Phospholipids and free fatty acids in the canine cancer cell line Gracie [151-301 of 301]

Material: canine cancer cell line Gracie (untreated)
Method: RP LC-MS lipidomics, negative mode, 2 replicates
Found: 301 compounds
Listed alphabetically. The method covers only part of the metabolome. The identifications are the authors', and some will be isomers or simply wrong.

Metabolite	Detected in
PE 16:1_20:3	2/2
PE 17:0_20:3	2/2
PE 17:0_20:4	2/2
PE 17:1_18:1	2/2
PE 18:0_18:1	2/2
PE 18:0_18:2	2/2
PE 18:0_20:1	2/2
PE 18:0_20:2	2/2
PE 18:0_20:4	2/2
PE 18:0_20:5	2/2
PE 18:0_22:4	2/2
PE 18:0_22:5	2/2
PE 18:0_22:6	2/2
PE 18:0_24:4	2/2
PE 18:0_24:5 (tentative)	1/2
PE 18:1/18:1	2/2
PE 18:1_18:2	2/2
PE 18:1_19:0	2/2
PE 18:1_20:1	2/2
PE 18:1_20:2	2/2
PE 18:1_20:4	2/2
PE 18:1_22:0	2/2
PE 18:1_22:1	2/2
PE 18:1_22:6	2/2
PE 18:1_24:0	2/2
PE 18:1_24:1	2/2
PE 18:2_24:0	1/2
PE 18:2_24:1	2/2
PE 19:0_20:2	2/2
PE 20:0_20:4	2/2
PE 20:2_22:2	1/2
PE 20:4_24:1	1/2
PE O-16:0/16:0	2/2
PE O-16:0/18:1	2/2
PE O-16:0/20:2	2/2
PE O-16:1/16:0	2/2
PE O-16:1/16:1	2/2
PE O-16:1/18:1	2/2
PE O-18:0/16:0	2/2
PE O-18:0/20:2	2/2
PE O-18:0/20:3	1/2
PE O-18:0/22:2	2/2
PE O-18:1/16:0	2/2
PE O-18:1/18:1	2/2
PE O-18:1/20:0	2/2
PE O-18:1/20:1	2/2
PE O-18:1/20:2	2/2
PE O-18:1/22:0	2/2
PE O-18:1/22:1	2/2
PE O-18:1/22:2	2/2
PE O-18:1/22:4	2/2
PE O-20:1/16:0	2/2
PE O-20:1/22:4	2/2
PE P-16:0/20:4	2/2
PE P-16:0/20:5	2/2
PE P-16:0/22:4	2/2
PE P-16:1/20:4	2/2
PE P-18:0/17:1	2/2
PE P-18:0/19:1	2/2
PE P-18:0/20:4	2/2
PE P-18:0/20:5	2/2
PE P-18:0/22:5	2/2
PE P-18:1/16:1	2/2
PE P-18:1/18:1	2/2
PE P-18:1/18:2	2/2
PE P-18:1/20:2	2/2
PE P-18:1/20:4	2/2
PE P-18:1/20:5	2/2
PE P-18:1/22:2	2/2
PE P-18:1/22:4	2/2
PE P-18:1/22:5	2/2
PE P-18:1/22:6	2/2
PE P-20:0/20:4	2/2
PE P-20:0/22:6	1/2
PE P-20:1/22:1	2/2
PE P-20:1/22:2	2/2
PE P-20:1/22:5	1/2
PE P-22:1/20:4	2/2
PG 14:0_18:1	2/2
PG 16:0/16:0	2/2
PG 16:0_20:4	1/2
PG 16:0_22:6	2/2
PG 16:1_22:6	2/2
PG 18:1/18:1	2/2
PG 18:1_18:2	2/2
PG 18:1_22:5	2/2
PG 18:2_22:6	1/2
PG 20:3_22:6	1/2
PG 20:4_22:6	1/2
PG 22:6_22:6	2/2
PI 14:1_18:0	2/2
PI 16:0_18:1	2/2
PI 16:0_20:3	2/2
PI 16:0_20:4	2/2
PI 16:0_22:6	1/2
PI 16:0_24:4	2/2
PI 16:1_16:1	1/2
PI 16:1_18:1	2/2
PI 16:1_20:4	2/2
PI 17:0_20:4	2/2
PI 18:0_18:1	2/2
PI 18:0_18:2	2/2
PI 18:0_20:4	2/2
PI 18:0_22:3	2/2
PI 18:0_22:4	2/2
PI 18:0_22:6	2/2
PI 18:1_18:1	2/2
PI 18:1_20:2	2/2
PI 18:1_20:3	2/2
PI 18:1_20:4	2/2
PI 18:1_20:5	2/2
PI 18:1_22:5	2/2
PI 18:1_22:6	2/2
PI O-18:1_20:4	1/2
PS 16:0_16:0	1/2
PS 16:0_18:0	1/2
PS 16:0_20:3	1/2
PS 16:0_20:4	1/2
PS 16:1_17:0	1/2
PS 16:1_18:1	2/2
PS 16:1_19:1	2/2
PS 18:0_18:1	2/2
PS 18:0_20:1	2/2
PS 18:0_20:2	2/2
PS 18:0_20:3	2/2
PS 18:0_22:4	2/2
PS 18:0_24:6	2/2
PS 18:1_18:1	2/2
PS 18:1_18:2	1/2
PS 18:1_18:4	2/2
PS 18:1_19:1	2/2
PS 18:1_20:4	1/2
PS 18:1_22:0	2/2
PS 18:1_22:1	2/2
PS 18:1_24:1	1/2
PS 18:2_20:3	2/2
PS 19:1_20:4 (tentative)	2/2
PS 20:1_20:2	2/2
PS 20:3_20:3	2/2
PS 20:3_20:4	2/2
PS 20:3_22:5	2/2
PS 20:3_22:6	2/2
PS 20:4_24:1	1/2
PS O-16:1_20:4	1/2
PS O-18:1_16:1	2/2
PS O-18:1_18:1	2/2
PS O-18:1_20:4	2/2
PS P-18:1_16:1	2/2
PS P-18:1_18:1	2/2
PS P-18:1_20:4	2/2
Stearic acid	2/2